Protein content of plasma extracellular vesicle fractions from tafenoquine-treated, P. vivax-infected humanized-liver FRG mice

FRG knockout mice carry livers largely repopulated with human hepatocytes, so they can support the liver stage of Plasmodium vivax, including the dormant hypnozoites that cause relapses. These female mice were infected by intravenous injection of sporozoites, given tafenoquine (an 8-aminoquinoline that can kill liver-stage parasites, hypnozoites included) at 14 days post-infection, and killed at 21 days. Extracellular vesicles were purified from cardiac-puncture plasma by size-exclusion chromatography, and the fractions richest in CD9 and CD5L were analysed. Peptides were matched against mouse, human and P. vivax sequences.

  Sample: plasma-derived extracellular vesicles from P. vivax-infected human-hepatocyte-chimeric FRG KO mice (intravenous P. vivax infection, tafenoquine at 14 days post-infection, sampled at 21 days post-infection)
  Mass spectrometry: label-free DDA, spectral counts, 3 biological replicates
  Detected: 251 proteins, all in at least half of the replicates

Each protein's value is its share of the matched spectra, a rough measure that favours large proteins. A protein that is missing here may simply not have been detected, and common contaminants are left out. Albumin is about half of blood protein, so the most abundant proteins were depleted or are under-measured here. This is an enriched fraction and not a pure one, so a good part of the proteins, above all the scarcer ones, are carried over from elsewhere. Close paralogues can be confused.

  APOB from Homo sapiens — 13%, usual location: cytoplasm and secreted
  Apob from Mus musculus — 9.9%, usual location: cytoplasm and secreted
  A2M from Homo sapiens — 5.3%, usual location: secreted
  Pzp from Mus musculus — 4.9%, usual location: secreted
  C3 from Mus musculus — 3.1%, usual location: secreted and cell surface
  C3 from Homo sapiens — 2.5%, usual location: secreted and cell surface
  Fga from Mus musculus — 1.9%, usual location: secreted
  Apoe from Mus musculus — 1.8%, usual location: secreted and extracellular space
  APOE from Homo sapiens — 1.6%, usual location: secreted and extracellular space
  FGA from Homo sapiens — 1.6%, usual location: secreted
  Fgb from Mus musculus — 1.6%, usual location: secreted
  Fgg from Mus musculus — 1.6%, usual location: secreted
  C4b from Mus musculus — 1.1%, usual location: secreted and cell surface
  SERPINA1 from Homo sapiens — 1%, usual location: secreted and endoplasmic reticulum
  F5 from Homo sapiens — 1%, usual location: secreted
  Alb from Mus musculus — 0.97%, usual location: secreted
  Mug1 from Mus musculus — 0.91%, usual location: secreted
  Vwf from Mus musculus — 0.9%, usual location: secreted and extracellular space
  Serpina3k from Mus musculus — 0.89%, usual location: secreted
  C4B from Homo sapiens — 0.88%, usual location: secreted and synapse
  Apoa1 from Mus musculus — 0.87%, usual location: secreted
  Cp from Mus musculus — 0.86%, usual location: secreted
  ITIH2 from Homo sapiens — 0.84%, usual location: secreted
  APOA1 from Homo sapiens — 0.84%, usual location: secreted
  Thbs1 from Mus musculus — 0.84%, usual location: secreted and cell surface
  FGG from Homo sapiens — 0.8%, usual location: secreted
  Tfrc from Mus musculus — 0.74%, usual location: cell membrane and melanosome
  Fn1 from Mus musculus — 0.73%, usual location: secreted and extracellular space
  Flna from Mus musculus — 0.72%, usual location: cytoplasm and cell cortex
  Itih2 from Mus musculus — 0.71%, usual location: secreted
  ALB from Homo sapiens — 0.71%, usual location: secreted
  Tf from Mus musculus — 0.59%, usual location: secreted
  Lrp1 from Mus musculus — 0.58%, usual location: cell membrane and membrane
  Myh9 from Mus musculus — 0.57%, usual location: cytoplasm and cytoskeleton
  FGB from Homo sapiens — 0.56%, usual location: secreted
  C5 from Homo sapiens — 0.56%, usual location: secreted and target cell membrane
  F13a1 from Mus musculus — 0.54%, usual location: cytoplasm and secreted
  ITIH1 from Homo sapiens — 0.53%, usual location: secreted
  Tnc from Mus musculus — 0.52%, usual location: secreted and extracellular space
  Itih1 from Mus musculus — 0.52%, usual location: secreted
  Serpina1b from Mus musculus — 0.52%, usual location: secreted
  Serpinc1 from Mus musculus — 0.45%, usual location: secreted and extracellular space
  PRG4 from Homo sapiens — 0.44%, usual location: secreted
  Hbb-bs from Mus musculus — 0.43%
  Clu from Mus musculus — 0.42%, usual location: secreted and nucleus
  Serpinf2 from Mus musculus — 0.42%, usual location: secreted
  TF from Homo sapiens — 0.41%, usual location: secreted
  Hspa5 from Mus musculus — 0.39%, usual location: endoplasmic reticulum and melanosome
  ACTB from Homo sapiens — 0.39%, usual location: cytoplasm and cytoskeleton
  Reln from Mus musculus — 0.38%, usual location: secreted and extracellular space
  FN1 from Homo sapiens — 0.38%, usual location: secreted and extracellular space
  KLKB1 from Homo sapiens — 0.38%, usual location: secreted
  HSPA8 from Homo sapiens — 0.36%, usual location: cytoplasm and melanosome
  Tln1 from Mus musculus — 0.36%, usual location: cell projection and ruffle membrane
  Hp from Mus musculus — 0.35%, usual location: secreted
  Apoa4 from Mus musculus — 0.34%, usual location: secreted
  Lamb1 from Mus musculus — 0.32%, usual location: secreted and extracellular space
  Itih3 from Mus musculus — 0.32%, usual location: secreted
  DSP from Homo sapiens — 0.31%, found in 2 of 3, usual location: cell junction and desmosome
  Cfh from Mus musculus — 0.3%, usual location: secreted
  CLU from Homo sapiens — 0.29%, usual location: secreted and cytoplasm
  Adipoq from Mus musculus — 0.29%, usual location: secreted
  HP from Homo sapiens — 0.29%, usual location: secreted
  C4BPA from Homo sapiens — 0.29%, usual location: secreted
  Prg4 from Mus musculus — 0.29%, usual location: secreted
  Gsn from Mus musculus — 0.29%, usual location: cytoplasm and cytoskeleton
  Vtn from Mus musculus — 0.27%, usual location: secreted and extracellular space
  SERPING1 from Homo sapiens — 0.24%, usual location: secreted
  Lamc1 from Mus musculus — 0.24%, usual location: secreted and extracellular space
  Gp1ba from Mus musculus — 0.24%, usual location: membrane
  Colec11 from Mus musculus — 0.24%, usual location: secreted
  Col1a1 from Mus musculus — 0.23%, usual location: secreted and extracellular space
  ITIH4 from Homo sapiens — 0.23%, usual location: secreted
  Mmrn1 from Mus musculus — 0.23%, usual location: secreted
  Klkb1 from Mus musculus — 0.22%, usual location: secreted
  Ces1c from Mus musculus — 0.22%, usual location: endoplasmic reticulum
  F8 from Mus musculus — 0.22%, usual location: secreted and extracellular space
  Mbl2 from Mus musculus — 0.22%, usual location: secreted
  F5 from Mus musculus — 0.22%, usual location: secreted
  Cpn1 from Mus musculus — 0.21%, usual location: secreted and extracellular space
  Lama2 from Mus musculus — 0.21%, usual location: secreted and extracellular space
  Serping1 from Mus musculus — 0.21%, usual location: secreted
  PROS1 from Homo sapiens — 0.21%, usual location: secreted
  Pltp from Mus musculus — 0.21%, usual location: secreted and nucleus
  C5 from Mus musculus — 0.21%, found in 2 of 3, usual location: secreted and target cell membrane
  Ywhaz from Mus musculus — 0.2%, usual location: cytoplasm and melanosome
  Cfb from Mus musculus — 0.2%, usual location: secreted and cell surface
  Nid1 from Mus musculus — 0.2%, usual location: secreted and extracellular space
  C4bpa from Mus musculus — 0.19%, usual location: secreted
  Apoa2 from Mus musculus — 0.19%, usual location: secreted
  Angptl6 from Mus musculus — 0.19%, usual location: secreted
  Ttr from Mus musculus — 0.19%, usual location: secreted
  HRG from Homo sapiens — 0.18%, usual location: secreted
  SERPINF2 from Homo sapiens — 0.18%, usual location: secreted
  A2m from Mus musculus — 0.18%, usual location: secreted
  Gpld1 from Mus musculus — 0.18%, usual location: secreted
  Hba-a1 from Mus musculus — 0.18%
  KNG1 from Homo sapiens — 0.18%, usual location: secreted and extracellular space
  APOC2 from Homo sapiens — 0.18%, usual location: secreted
  Lcat from Mus musculus — 0.17%, usual location: secreted
  CDHR2 from Homo sapiens — 0.17%, usual location: apical cell membrane and cell projection
  APOA2 from Homo sapiens — 0.17%, usual location: secreted
  Fcn1 from Mus musculus — 0.17%, usual location: secreted and cell membrane
  CFH from Homo sapiens — 0.16%, usual location: secreted
  Psma7 from Mus musculus — 0.16%, usual location: cytoplasm and nucleus
  Ecm1 from Mus musculus — 0.16%, usual location: secreted and extracellular space
  Olfm4 from Mus musculus — 0.16%, usual location: secreted and extracellular space
  Bche from Mus musculus — 0.16%, usual location: secreted
  3 from Mus musculus — 0.16%
  C1S from Homo sapiens — 0.16%, usual location: secreted and cell surface
  Gpx3 from Mus musculus — 0.16%, usual location: secreted
  SERPINC1 from Homo sapiens — 0.16%, usual location: secreted and extracellular space
  Pcyox1 from Mus musculus — 0.15%, usual location: lysosome
  VTN from Homo sapiens — 0.15%, usual location: secreted and extracellular space
  Hrg from Mus musculus — 0.15%, usual location: secreted
  Psma4 from Mus musculus — 0.15%, usual location: cytoplasm and nucleus
  Sftpd from Mus musculus — 0.15%, usual location: secreted and extracellular space
  Cltc from Mus musculus — 0.15%, usual location: cytoplasmic vesicle membrane and membrane
  Clec4f from Mus musculus — 0.14%, usual location: membrane
  Sparcl1 from Mus musculus — 0.14%, usual location: secreted and extracellular space
  Kng1 from Mus musculus — 0.14%, usual location: secreted and extracellular space
  AGT from Homo sapiens — 0.14%, usual location: secreted
  CPN2 from Homo sapiens — 0.13%, usual location: secreted
  Psma1 from Mus musculus — 0.13%, usual location: cytoplasm and nucleus
  Fermt3 from Mus musculus — 0.13%, found in 2 of 3, usual location: cell projection and podosome
  Colec10 from Mus musculus — 0.13%, usual location: secreted and Golgi
  APOC3 from Homo sapiens — 0.13%, usual location: secreted
  Gc from Mus musculus — 0.13%, usual location: secreted
  Cfl1 from Mus musculus — 0.13%, usual location: nucleus and cytoplasm
  Itih4 from Mus musculus — 0.13%, found in 2 of 3, usual location: secreted
  Hpx from Mus musculus — 0.12%, usual location: secreted
  Apoc3 from Mus musculus — 0.12%, usual location: secreted
  Masp1 from Mus musculus — 0.12%, usual location: secreted
  Psmb5 from Mus musculus — 0.12%, usual location: cytoplasm and nucleus
  Slc4a1 from Mus musculus — 0.12%, usual location: cell membrane and basolateral cell membrane
  Ptx3 from Mus musculus — 0.12%, usual location: secreted
  PON1 from Homo sapiens — 0.12%, usual location: secreted and extracellular space
  ITIH3 from Homo sapiens — 0.11%, usual location: secreted
  MYL6 from Homo sapiens — 0.11%
  SERPINA3 from Homo sapiens — 0.11%, usual location: secreted
  PSMA6 from Homo sapiens — 0.11%, usual location: cytoplasm and nucleus
  C1qa from Mus musculus — 0.11%, usual location: secreted and cell surface
  A0A7S8ZXA0 (Glyco-gag polyprotein) from Mus musculus — 0.11%
  Col6a3 from Mus musculus — 0.11%
  PSMA3 from Homo sapiens — 0.099%, usual location: cytoplasm and nucleus
  PCYOX1 from Homo sapiens — 0.094%, usual location: lysosome
  Pm20d1 from Mus musculus — 0.094%, usual location: secreted
  Apod from Mus musculus — 0.093%, usual location: secreted
  YWHAH from Homo sapiens — 0.091%
  Psmb1 from Mus musculus — 0.091%, usual location: cytoplasm and nucleus
  APOL1 from Homo sapiens — 0.09%, usual location: secreted
  Pkm from Mus musculus — 0.088%, usual location: cytoplasm and nucleus
  F2 from Mus musculus — 0.088%
  Serpind1 from Mus musculus — 0.088%
  MASP1 from Homo sapiens — 0.088%, usual location: secreted
  SAA4 from Homo sapiens — 0.085%, usual location: secreted
  Serpina3n from Mus musculus — 0.084%, usual location: secreted
  Acox2 from Mus musculus — 0.082%, usual location: peroxisome
  Ahsg from Mus musculus — 0.082%, usual location: secreted
  Lgals3bp from Mus musculus — 0.082%, usual location: secreted and extracellular space
  F13B from Homo sapiens — 0.08%, usual location: secreted
  Psmb6 from Mus musculus — 0.079%, usual location: cytoplasm and nucleus
  C1qb from Mus musculus — 0.076%, usual location: secreted and cell surface
  Cpn2 from Mus musculus — 0.074%, found in 2 of 3, usual location: secreted
  Gapdh from Mus musculus — 0.074%, usual location: cytoplasm and cytosol
  TUBA4A from Homo sapiens — 0.074%, usual location: cytoplasm and cytoskeleton
  Agt from Mus musculus — 0.074%, usual location: secreted
  Col6a2 from Mus musculus — 0.074%, usual location: secreted and extracellular space
  Saa4 from Mus musculus — 0.074%, usual location: secreted
  CALM1 from Homo sapiens — 0.073%, usual location: cytoplasm and cytoskeleton
  RAP1B from Homo sapiens — 0.071%, found in 2 of 3, usual location: cell membrane and cytoplasm
  Itga2b from Mus musculus — 0.071%, found in 2 of 3, usual location: membrane
  CP from Homo sapiens — 0.071%, usual location: secreted
  Serpina1a from Mus musculus — 0.071%, usual location: secreted
  Ldha from Mus musculus — 0.071%, usual location: cytoplasm
  HPX from Homo sapiens — 0.07%, usual location: secreted
  Csf1r from Mus musculus — 0.07%, usual location: cell membrane
  AHSG from Homo sapiens — 0.068%, usual location: secreted
  UBA52 from Homo sapiens — 0.068%, usual location: cytoplasm and nucleus
  PSMA5 from Homo sapiens — 0.068%, usual location: cytoplasm and nucleus
  Psmb2 from Mus musculus — 0.068%, usual location: cytoplasm and nucleus
  TTR from Homo sapiens — 0.068%, usual location: secreted and cytoplasm
  Serpina1d from Mus musculus — 0.068%, usual location: secreted
  Srgn from Mus musculus — 0.068%, usual location: cytoplasmic granule and cytolytic granule
  Inhca from Mus musculus — 0.068%, found in 2 of 3, usual location: secreted
  Lifr from Mus musculus — 0.068%, found in 2 of 3, usual location: cell membrane and secreted
  F10 from Mus musculus — 0.068%, found in 2 of 3, usual location: secreted
  Itgb3 from Mus musculus — 0.066%, found in 2 of 3, usual location: cell membrane and cell projection
  VCL from Homo sapiens — 0.066%, found in 2 of 3, usual location: cell membrane and cell junction
  Tubb1 from Mus musculus — 0.065%, usual location: cytoplasm and cytoskeleton
  Pkhd1l1 from Mus musculus — 0.065%, usual location: membrane and cell projection
  Plg from Mus musculus — 0.065%, usual location: secreted
  SERPIND1 from Homo sapiens — 0.065%
  Mbl1 from Mus musculus — 0.065%, usual location: secreted
  THBS4 from Homo sapiens — 0.062%, usual location: endoplasmic reticulum and sarcoplasmic reticulum
  Psma2 from Mus musculus — 0.062%, usual location: cytoplasm and nucleus
  Ldlr from Mus musculus — 0.06%, found in 2 of 3, usual location: cell membrane and membrane
  Ces2e from Mus musculus — 0.06%, usual location: microsome
  APOC4 from Homo sapiens — 0.06%, usual location: secreted
  C1R from Homo sapiens — 0.06%, usual location: secreted and cell surface
  PSMB4 from Homo sapiens — 0.059%, usual location: cytoplasm and nucleus
  STOM from Homo sapiens — 0.057%, usual location: cell membrane and cytoplasm
  Flt4 from Mus musculus — 0.056%, usual location: cell membrane and cytoplasm
  Ppia from Mus musculus — 0.054%, found in 2 of 3, usual location: cytoplasm and secreted
  Svep1 from Mus musculus — 0.054%, usual location: secreted and nucleus
  Apoc1 from Mus musculus — 0.054%, usual location: secreted
  Bsg from Mus musculus — 0.054%, usual location: cell membrane and photoreceptor inner segment
  GNAI2 from Homo sapiens — 0.054%, usual location: cytoplasm and cytoskeleton
  LAMC1 from Homo sapiens — 0.054%, usual location: secreted and extracellular space
  Qsox1 from Mus musculus — 0.054%, found in 2 of 3, usual location: Golgi and secreted
  Afp from Mus musculus — 0.054%, found in 2 of 3, usual location: secreted
  Itga2 from Mus musculus — 0.051%, found in 2 of 3, usual location: membrane
  APOM from Homo sapiens — 0.051%, usual location: secreted
  Pfn1 from Mus musculus — 0.051%, usual location: cytoplasm and cytoskeleton
  C1qc from Mus musculus — 0.051%, usual location: secreted and cell surface
  ANXA2 from Homo sapiens — 0.048%, found in 2 of 3, usual location: secreted and extracellular space
  JUP from Homo sapiens — 0.048%, found in 2 of 3, usual location: cell junction and adherens junction
  Fbln1 from Mus musculus — 0.048%, usual location: secreted and extracellular space
  C4BPB from Homo sapiens — 0.048%, usual location: secreted
  Masp2 from Mus musculus — 0.048%, usual location: secreted
  Ftl1 from Mus musculus — 0.045%, usual location: cytoplasm and cytoplasmic vesicle
  YWHAE from Homo sapiens — 0.045%, usual location: nucleus and cytoplasm
  Col1a2 from Mus musculus — 0.045%, usual location: secreted and extracellular space
  Cd47 from Mus musculus — 0.045%, usual location: cell membrane
  Fetub from Mus musculus — 0.045%, found in 2 of 3, usual location: secreted
  C6 from Homo sapiens — 0.045%, found in 2 of 3, usual location: secreted and target cell membrane
  Serpina6 from Mus musculus — 0.045%, found in 2 of 3, usual location: secreted
  Dstn from Mus musculus — 0.043%, found in 2 of 3
  F12 from Homo sapiens — 0.042%, usual location: secreted
  GNB2 from Homo sapiens — 0.042%, usual location: cytoplasm and perinuclear region
  Plxdc2 from Mus musculus — 0.042%, usual location: membrane
  Cfi from Mus musculus — 0.042%, usual location: secreted and extracellular space
  PLG from Homo sapiens — 0.042%, usual location: secreted
  TUBB4B from Homo sapiens — 0.04%, found in 2 of 3, usual location: cytoplasm and cytoskeleton
  Sdcbp from Mus musculus — 0.04%, found in 2 of 3, usual location: cell junction and focal adhesion
  Fat1 from Mus musculus — 0.039%, found in 2 of 3
  Vamp8 from Mus musculus — 0.039%, found in 2 of 3, usual location: lysosome and late endosome membrane
  Col6a1 from Mus musculus — 0.037%, found in 2 of 3, usual location: secreted and extracellular space
  Itga6 from Mus musculus — 0.037%, found in 2 of 3, usual location: cell membrane
  Tpm4 from Mus musculus — 0.037%, found in 2 of 3, usual location: cytoplasm and cytoskeleton
  Serpina3m from Mus musculus — 0.036%, found in 2 of 3, usual location: secreted
  Pi16 from Mus musculus — 0.036%, found in 2 of 3, usual location: secreted
  Ambp from Mus musculus — 0.034%, usual location: secreted and endoplasmic reticulum
  PSMB7 from Homo sapiens — 0.034%, usual location: cytoplasm and nucleus
  F13b from Mus musculus — 0.034%, usual location: secreted
  C1qtnf9 from Mus musculus — 0.034%, usual location: secreted
  Cat from Mus musculus — 0.034%, usual location: peroxisome
  F11 from Mus musculus — 0.031%, found in 2 of 3, usual location: secreted
  APCS from Homo sapiens — 0.031%, found in 2 of 3, usual location: secreted
  BCHE from Homo sapiens — 0.029%, found in 2 of 3, usual location: secreted
  Pla2g7 from Mus musculus — 0.029%, found in 2 of 3, usual location: secreted and extracellular space

Apolipoprotein B-100, alpha-2-macroglobulin and its mouse counterpart pregnancy zone protein, complement C3 and fibrinogen chains lead the list, with mouse and human forms of apolipoprotein B-100 and fibrinogen both present. This is typical of size-exclusion plasma vesicle preparations, which co-purify lipoproteins and large plasma proteins. The human proteins mostly come from the engrafted human hepatocytes. Because human and mouse orthologues share many peptides, the split of counts between the two species may be imprecise. Values are each protein's share of the sample's spectra, not absolute amounts.